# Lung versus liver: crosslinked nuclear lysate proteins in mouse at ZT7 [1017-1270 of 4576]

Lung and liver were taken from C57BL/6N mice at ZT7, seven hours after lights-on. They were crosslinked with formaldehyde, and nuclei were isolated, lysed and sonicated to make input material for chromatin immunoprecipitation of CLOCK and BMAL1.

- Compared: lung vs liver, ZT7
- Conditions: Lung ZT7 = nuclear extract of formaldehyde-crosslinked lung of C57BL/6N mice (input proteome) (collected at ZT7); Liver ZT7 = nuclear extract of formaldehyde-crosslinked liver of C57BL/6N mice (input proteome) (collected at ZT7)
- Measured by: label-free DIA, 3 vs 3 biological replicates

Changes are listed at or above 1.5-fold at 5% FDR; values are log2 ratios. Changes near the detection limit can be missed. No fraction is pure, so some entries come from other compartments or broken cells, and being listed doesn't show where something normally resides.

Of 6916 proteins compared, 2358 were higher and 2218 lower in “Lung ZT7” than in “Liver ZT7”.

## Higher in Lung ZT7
symbol	accession	protein	log2 fold change	same direction in
Rilpl1	Q9JJC6	RILP-like protein 1	+3.3	3/3
Nucb2	P81117	Nucleobindin-2	+3.3	3/3
Stx7	O70439	Syntaxin-7	+3.3	3/3
Ppp3ca	P63328	Protein phosphatase 3 catalytic subunit alpha	+3.3	3/3
Ckb	Q04447	Creatine kinase B-type	+3.3	3/3
Cyth3	O08967	Cytohesin-3	+3.3	3/3
Arhgef17	Q80U35	Rho guanine nucleotide exchange factor 17	+3.3	3/3
Oxct1	Q9D0K2	Succinyl-CoA:3-ketoacid coenzyme A transferase 1, mitochondrial	+3.3	3/3
Hbb-bs	A8DUK4	Beta-globin	+3.3	3/3
Uap1l1	Q3TW96	UDP-N-acetylhexosamine pyrophosphorylase-like protein 1	+3.3	3/3
Sirpa	P97797	Tyrosine-protein phosphatase non-receptor type substrate 1	+3.2	3/3
S100a9	P31725	Protein S100-A9	+3.2	3/3
Serpinh1	P19324	Serpin H1	+3.2	3/3
Septin8	Q8CHH9	Septin-8	+3.2	3/3
Acot9	Q9R0X4	Acyl-coenzyme A thioesterase 9, mitochondrial	+3.2	3/3
Atp2b1	G5E829	Plasma membrane calcium-transporting ATPase 1	+3.2	3/3
Rras2	P62071	Ras-related protein R-Ras2	+3.2	3/3
Tcp11l1	Q8BTG3	T-complex protein 11-like protein 1	+3.2	3/3
Zfp185	A2BI37	Isoform of Q62394, Zinc finger protein 185	+3.2	3/3
Smtn	Q921U8	Smoothelin	+3.2	3/3
Cdc42bpg	Q80UW5	Serine/threonine-protein kinase MRCK gamma	+3.2	3/3
Add2	Q9QYB8	Beta-adducin	+3.2	3/3
Cap1	P40124	Adenylyl cyclase-associated protein 1	+3.2	3/3
Vegfa	Q00731	Vascular endothelial growth factor A, long form	+3.2	3/3
Epn2	Q8CHU3	Epsin-2	+3.2	3/3
Ltbp4	Q8K4G1	Latent-transforming growth factor beta-binding protein 4	+3.2	3/3
Gng5	Q80SZ7	Guanine nucleotide-binding protein G(I)/G(S)/G(O) subunit gamma-5	+3.2	3/3
A1bg	Q19LI2	Alpha-1B-glycoprotein	+3.2	3/3
Anxa11	P97384	Annexin A11	+3.2	3/3
Epb42	P49222	Protein 4.2	+3.2	3/3
Fkbp1a	P26883	Peptidyl-prolyl cis-trans isomerase FKBP1A	+3.1	3/3
Nes	Q6P5H2	Nestin	+3.1	3/3
Serpina3k	P07759	Serine protease inhibitor A3K	+3.1	3/3
Tmem43	Q9DBS1	Transmembrane protein 43	+3.1	3/3
Nt5e	Q61503	5'-nucleotidase	+3.1	3/3
Itgav	P43406	Integrin alpha-V	+3.1	3/3
Acta1	P68134	Actin, alpha skeletal muscle	+3.1	3/3
Plpp1	Q61469	Phospholipid phosphatase 1	+3.1	3/3
Rab31	Q921E2	Ras-related protein Rab-31	+3.1	3/3
Crk	Q64010	Adapter molecule crk	+3.1	3/3
Arhgap27	A2AB59	Rho GTPase-activating protein 27	+3.1	3/3
Kctd12	Q6WVG3	BTB/POZ domain-containing protein KCTD12	+3.1	3/3
Npepps	Q11011	Puromycin-sensitive aminopeptidase	+3.1	3/3
Phgdh	Q61753	D-3-phosphoglycerate dehydrogenase	+3.1	3/3
Egfl7	Q9QXT5	Epidermal growth factor-like protein 7	+3.1	3/3
Ywhaz	P63101	14-3-3 protein zeta/delta	+3.1	3/3
Mturn	Q8CGA4	Maturin	+3.1	3/3
Ptprg	Q05909	Receptor-type tyrosine-protein phosphatase gamma	+3.1	3/3
Eml2	Q7TNG5	Echinoderm microtubule-associated protein-like 2	+3.1	3/3
Adam17	Q9Z0F8	Disintegrin and metalloproteinase domain-containing protein 17	+3.1	3/3
Grap	Q9CX99	GRB2-related adapter protein	+3.1	3/3
Gde1	Q9JL56	Glycerophosphodiester phosphodiesterase 1	+3.1	3/3
Snca	O55042	Alpha-synuclein	+3.1	3/3
Vasp	P70460	Vasodilator-stimulated phosphoprotein	+3.1	3/3
Specc1	Q5SXY1	Cytospin-B	+3.0	3/3
Rala	P63321	Ras-related protein Ral-A	+3.0	3/3
Nck2	O55033	Cytoplasmic protein NCK2	+3.0	3/3
Fbln1	Q08879	Fibulin-1	+3.0	3/3
Vcl	Q64727	Vinculin	+3.0	3/3
Epb41l3	Q9WV92	Band 4.1-like protein 3	+3.0	3/3
Niban1	Q3UW53	Protein Niban 1	+3.0	3/3
Ywhah	P68510	14-3-3 protein eta	+3.0	3/3
Mpo	P11247	Myeloperoxidase	+3.0	3/3
Ank1	Q02357	Ankyrin-1	+3.0	3/3

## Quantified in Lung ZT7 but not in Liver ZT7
symbol	protein id	description	replicates detected
Adgrg1	Q8K209	Adhesion G-protein coupled receptor G1	3/3
Flt1	P35969	Vascular endothelial growth factor receptor 1	3/3
Wls	Q6DID7	Protein wntless homolog	3/3
Tesc	Q9JKL5	Calcineurin B homologous protein 3	3/3
Tbx4	P70325	T-box transcription factor TBX4	3/3
Plin4	O88492	Perilipin-4	3/3
Htra1	Q9R118	Serine protease HTRA1	3/3
Eva1b	Q8K2Y3	Protein eva-1 homolog B	3/3
Frem2	Q6NVD0	FRAS1-related extracellular matrix protein 2	3/3
Egflam	Q4VBE4	Pikachurin	3/3
Grap2	O89100	GRB2-related adaptor protein 2	3/3
Ak8	Q32M07	Adenylate kinase 8	3/3
Sbspon	Q3UPR9	Somatomedin-B and thrombospondin type-1 domain-containing protein	3/3
Ptpn13	Q64512	Tyrosine-protein phosphatase non-receptor type 13	3/3
Pdpn	Q62011	Podoplanin	3/3
Kcna3	P16390	Potassium voltage-gated channel subfamily A member 3	3/3
Prkg2	Q61410	cGMP-dependent protein kinase 2	3/3
Cass4	Q08EC4	Cas scaffolding protein family member 4	3/3
Ift46	Q9DB07	Intraflagellar transport protein 46 homolog	3/3
B9d1	Q9R1S0	B9 domain-containing protein 1	3/3
Pfn2	Q9JJV2	Profilin-2	3/3
Ednra	Q61614	Endothelin-1 receptor	3/3
Sash3	Q8K352	SAM and SH3 domain-containing protein 3	3/3
Dcun1d3	Q8K0V2	DCN1-like protein 3	3/3
Kng2	Q6S9I0	Isoform of Q6S9I3, Kininogen 2	3/3
Slc43a1	Q8BSM7	Large neutral amino acids transporter small subunit 3	3/3
Crispld2	Q8BZQ2	Cysteine-rich secretory protein LCCL domain-containing 2	3/3
Raver2	Q7TPD6	Ribonucleoprotein PTB-binding 2	3/3
Afap1	Q80YS6	Actin filament-associated protein 1	3/3
Arg2	O08691	Arginase-2, mitochondrial	3/3
Antxr1	Q9CZ52	Anthrax toxin receptor 1	3/3
Gfra2	O08842	GDNF family receptor alpha-2	3/3
Ccn2	P29268	CCN family member 2	3/3
Mmp2	P33434	72 kDa type IV collagenase	3/3
Tgfbr3	O88393	Transforming growth factor beta receptor type 3	3/3
Sorl1	O88307	Sortilin-related receptor	3/3
Fry	E9Q8I9	Protein furry homolog	3/3
Parvg	Q9ERD8	Gamma-parvin	3/3
Cd68	P31996	Macrosialin	3/3
Mindy2	Q6PDI6	Ubiquitin carboxyl-terminal hydrolase MINDY-2	3/3
Apbb1	Q9QXJ1	Amyloid beta precursor protein binding family B member 1	3/3
Slc39a10	Q6P5F6	Zinc transporter ZIP10	3/3
Osbpl7	A2A716	Oxysterol-binding protein	3/3
Lrrk2	Q5S006	Leucine-rich repeat serine/threonine-protein kinase 2	3/3
Ncs1	Q8BNY6	Neuronal calcium sensor 1	3/3
Cimap1b	Q5M8M2	Ciliary microtubule associated protein 1B	3/3
Clca3a1	Q9QX15	Calcium-activated chloride channel regulator 3A-1	3/3
Slc39a6	Q8C145	Zinc transporter ZIP6	3/3
Vasn	Q9CZT5	Vasorin	3/3
Clic6	Q8BHB9	Chloride intracellular channel protein 6	3/3
Cracdl	E9Q3M9	Capping protein inhibiting regulator of actin like	3/3
Sema3a	O08665	Semaphorin-3A	3/3
Clk2	O35491	Dual specificity protein kinase CLK2	3/3
Camp	P51437	Cathelicidin antimicrobial peptide	3/3
Daam2	Q80U19	Disheveled-associated activator of morphogenesis 2	3/3
Ifngr1	P15261	Interferon gamma receptor 1	3/3
9930111J21Rik1	A6PWD6	Isoform of Q5NCB3, Predicted gene 5431	3/3
Slc12a6	Q924N4	Solute carrier family 12 member 6	3/3
Adamtsl5	D3Z689	ADAMTS-like 5	3/3
Ntan1	Q64311	Protein N-terminal asparagine amidohydrolase	3/3
Plat	P11214	Tissue-type plasminogen activator	3/3
Rassf2	Q8BMS9	Ras association domain-containing protein 2	3/3
Heg1	E9Q7X6	Protein HEG homolog 1	3/3
Twsg1	Q9EP52	Twisted gastrulation protein homolog 1	3/3

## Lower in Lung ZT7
gene	protein id	protein name	log2 fold change	same direction in
Rpl27a	P14115	Large ribosomal subunit protein uL15	-2.6	3/3
Hs3st3a1	Q8BKN6	Heparan sulfate glucosamine 3-O-sulfotransferase 3A1	-2.6	2/2
Mlip	Q5FW52	Muscular LMNA-interacting protein	-2.6	3/3
Rnf14	Q9JI90	E3 ubiquitin-protein ligase RNF14	-2.6	3/3
Rpl17	Q9CPR4	Large ribosomal subunit protein uL22	-2.6	3/3
Slc25a45	Q8CFJ7	Solute carrier family 25 member 45	-2.6	3/3
Hagh	Q99KB8	Hydroxyacylglutathione hydrolase, mitochondrial	-2.6	3/3
Steap4	Q923B6	Metalloreductase STEAP4	-2.6	3/3
Prkaa2	Q8BRK8	5'-AMP-activated protein kinase catalytic subunit alpha-2	-2.6	3/3
Rpl32	P62911	Large ribosomal subunit protein eL32	-2.6	3/3
Echdc3	Q9D7J9	Enoyl-CoA hydratase domain-containing protein 3, mitochondrial	-2.6	3/3
Nop58	Q6DFW4	Nucleolar protein 58	-2.6	3/3
Rpl7	P14148	Large ribosomal subunit protein uL30	-2.6	3/3
Rpl9	P51410	Large ribosomal subunit protein uL6	-2.6	3/3
Rrbp1	Q99PL5	Ribosome-binding protein 1	-2.6	3/3
Gykl1	Q8C635	glycerol kinase	-2.6	2/2
Aatf	Q9JKX4	Protein AATF	-2.6	3/3
Abcd3	P55096	ATP-binding cassette sub-family D member 3	-2.5	3/3
Atad2b	E9Q166	ATPase family, AAA domain containing 2B	-2.5	3/3
Lyplal1	Q3UFF7	Lysophospholipase-like protein 1	-2.5	3/3
Rpl10	Q6ZWV3	Large ribosomal subunit protein uL16	-2.5	3/3
Dbt	P53395	Lipoamide acyltransferase component of branched-chain alpha-keto acid dehydrogenase complex, mitochondrial	-2.5	3/3
Rps4x	P62702	Small ribosomal subunit protein eS4	-2.5	3/3
Rpl24	Q8BP67	Large ribosomal subunit protein eL24	-2.5	3/3
Gpam	Q61586	Glycerol-3-phosphate acyltransferase 1, mitochondrial	-2.5	3/3
Rps11	P62281	Small ribosomal subunit protein uS17	-2.5	3/3
Sec63	Q8VHE0	Translocation protein SEC63 homolog	-2.5	3/3
Mogs	Q80UM7	Mannosyl-oligosaccharide glucosidase	-2.5	3/3
Rpl13a	P19253	Large ribosomal subunit protein uL13	-2.5	3/3
Acat2	Q8CAY6	Acetyl-CoA acetyltransferase, cytosolic	-2.5	3/3
Rps6	P62754	Small ribosomal subunit protein eS6	-2.5	3/3
Usp10	P52479	Ubiquitin carboxyl-terminal hydrolase 10	-2.5	3/3
Akr7a2	Q8CG76	Aflatoxin B1 aldehyde reductase member 2	-2.5	3/3
L2hgdh	Q91YP0	L-2-hydroxyglutarate dehydrogenase, mitochondrial	-2.5	3/3
Rpl6	P47911	Large ribosomal subunit protein eL6	-2.5	3/3
Fau	P62862	Ubiquitin-like FUBI-ribosomal protein eS30 fusion protein	-2.5	3/3
Luc7l	Q9CYI4	Putative RNA-binding protein Luc7-like 1	-2.5	3/3
Gstm6	O35660	Glutathione S-transferase Mu 6	-2.5	3/3
Ggcx	Q9QYC7	Vitamin K-dependent gamma-carboxylase	-2.5	3/3
Dera	Q91YP3	Deoxyribose-phosphate aldolase	-2.5	3/3
Als2	Q920R0	Alsin	-2.5	3/3
Dtx3l	Q3UIR3	E3 ubiquitin-protein ligase DTX3L	-2.5	3/3
Sdsl	Q8R238	Serine dehydratase-like	-2.5	3/3
Stard10	Q9JMD3	START domain-containing protein 10	-2.5	3/3
Slc4a4	O88343	Electrogenic sodium bicarbonate cotransporter 1	-2.5	3/3
Sec61a1	P61620	Protein transport protein Sec61 subunit alpha isoform 1	-2.5	3/3
Akap1	O08715	A-kinase anchor protein 1, mitochondrial	-2.4	3/3
Rps3	P62908	Small ribosomal subunit protein uS3	-2.4	3/3
Rpl34	Q9D1R9	Large ribosomal subunit protein eL34	-2.4	3/3
Grb7	Q03160	Growth factor receptor-bound protein 7	-2.4	3/3
Mettl26	Q9DCS2	Methyltransferase-like 26	-2.4	3/3
Gpr89	Q8BS95	Golgi pH regulator	-2.4	3/3
Mybbp1a	Q7TPV4	Myb-binding protein 1A	-2.4	3/3
Snd1	Q78PY7	Staphylococcal nuclease domain-containing protein 1	-2.4	3/3
Cmbl	Q8R1G2	Carboxymethylenebutenolidase homolog	-2.4	3/3
Parp9	Q8CAS9	Protein mono-ADP-ribosyltransferase PARP9	-2.4	3/3
Cyp2d22	Q9JKY7	Cytochrome P450	-2.4	3/3
Rpl23	P62830	Large ribosomal subunit protein uL14	-2.4	3/3
Rps16	P14131	Small ribosomal subunit protein uS9	-2.4	3/3
Pgpep1	Q9ESW8	Pyroglutamyl-peptidase 1	-2.4	3/3
Tefm	Q5SSK3	Transcription elongation factor, mitochondrial	-2.4	3/3
Amt	Q8CFA2	Aminomethyltransferase, mitochondrial	-2.4	3/3
Rps28	P62858	Small ribosomal subunit protein eS28	-2.4	3/3

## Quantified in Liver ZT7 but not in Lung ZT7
gene name	accession	protein name	replicates detected
Srfbp1	Q9CZ91	Serum response factor-binding protein 1	3/3
Gtf2h5	Q8K2X8	General transcription factor IIH subunit 5	3/3
Fra10ac1	Q8BP78	Protein FRA10AC1 homolog	3/3
Tmem161b	Q8C2L6	Transmembrane protein 161B	3/3
Slc2a9	Q3T9X0	Solute carrier family 2, facilitated glucose transporter member 9	3/3
Apol7a	B2RT54	Apolipoprotein L 7a	3/3
Slc22a7	Q91WU2	Solute carrier family 22 member 7	3/3
Tut4	B2RX14	Terminal uridylyltransferase 4	3/3
Coil	Q5SU73	Coilin	3/3
Ngrn	Q99KS2	Neugrin	3/3
Ces1e	Q64176	Carboxylesterase 1E	3/3
Rnf6	Q9DBU5	E3 ubiquitin-protein ligase RNF6	3/3
Znf618	Q80YY7	Zinc finger protein 618	3/3
TCAIM	Q66JZ4	T-cell activation inhibitor, mitochondrial	3/3
Krcc1	Q99JT5	Lysine-rich coiled-coil protein 1	3/3
Fbxo11	Q7TPD1	F-box only protein 11	3/3
Ftsj3	Q9DBE9	pre-rRNA 2'-O-ribose RNA methyltransferase FTSJ3	3/3
Polr1e	Q8K202	DNA-directed RNA polymerase I subunit RPA49	3/3
Topors	Q80Z37	E3 ubiquitin-protein ligase Topors	3/3
Gata4	Q08369	Transcription factor GATA-4	3/3
Wdr59	Q8C0M0	GATOR2 complex protein WDR59	3/3
Nol10	Q5RJG1	Nucleolar protein 10	3/3
Creb3l3	Q91XE9	Cyclic AMP-responsive element-binding protein 3-like protein 3	3/3
Znhit2	Q9QY66	Zinc finger HIT domain-containing protein 2	3/3
Onecut2	Q6XBJ3	One cut domain family member 2	3/3
Tbc1d7	Q9D0K0	TBC1 domain family member 7	3/3
Aven	Q9D9K3	Cell death regulator Aven	3/3
Osgepl1	Q6PEB4	tRNA N6-adenosine threonylcarbamoyltransferase, mitochondrial	3/3
Ddx10	Q80Y44	Probable ATP-dependent RNA helicase DDX10	3/3
Bap1	Q99PU7	Ubiquitin carboxyl-terminal hydrolase BAP1	3/3
Slc31a1	Q8K211	High affinity copper uptake protein 1	3/3
Supt3	Q8BVY4	Isoform of Q8BVY4, SPT3, SAGA and STAGA complex component	3/3
Nr1h4	Q60641	Bile acid receptor	3/3
Dqx1	Q924H9	ATP-dependent RNA helicase homolog DQX1	3/3
Gpbp1	Q6NXH3	Vasculin	3/3
Dnajc25	A2ALW5	DnaJ homolog subfamily C member 25	3/3
Bbx	Q8VBW5	HMG box transcription factor BBX	3/3
Ntrk3	Q6VNS1	NT-3 growth factor receptor	3/3
Kat5	Q8CHK4	Histone acetyltransferase KAT5	3/3
Ikbke	Q9R0T8	Inhibitor of nuclear factor kappa-B kinase subunit epsilon	3/3
Klhdc2	Q4G5Y1	Kelch domain-containing protein 2	3/3
Slc6a12	P31651	Sodium- and chloride-dependent betaine transporter	3/3
Tango6	Q8C3S2	Transport and Golgi organization protein 6 homolog	3/3
Herc6	F2Z461	E3 ISG15--protein ligase Herc6	3/3
Cyp2c65	Q148B1	Cytochrome P450, family 2, subfamily c, polypeptide 65	3/3
Ddx31	Q6NZQ2	ATP-dependent DNA helicase DDX31	3/3
Dgkq	Q6P5E8	Diacylglycerol kinase theta	3/3
Znf467	Q8JZL0	Zinc finger protein 467	3/3
Ttf1	Q62187	Transcription termination factor 1	3/3
Zfp36l2	P23949	mRNA decay activator protein ZFP36L2	3/3
Polr1g	Q76KJ5	DNA-directed RNA polymerase I subunit RPA34	3/3
Bcdin3d	Q91YP1	RNA 5'-monophosphate methyltransferase	3/3
Pinx1	Q9CZX5	PIN2/TERF1-interacting telomerase inhibitor 1	3/3
Rnf138	Q9CQE0	E3 ubiquitin-protein ligase RNF138	3/3
Utp3	Q9JI13	Something about silencing protein 10	3/3
Cbx4	O55187	E3 SUMO-protein ligase CBX4	3/3
0610040J01Rik	A0A0G2JDR8	Isoform of Q99K99, RIKEN cDNA 0610040J01 gene	3/3
Nbr1	P97432	Next to BRCA1 gene 1 protein	3/3
Mpv17l	Q99MS3	Mpv17-like protein	3/3
Gzf1	Q4VBD9	GDNF-inducible zinc finger protein 1	3/3
Zcchc17	Q9ESX4	Zinc finger CCHC domain-containing protein 17	3/3
Rpf1	Q7TND5	Ribosome production factor 1	3/3
Sult2a2	P50236	Sulfotransferase 2A2	3/3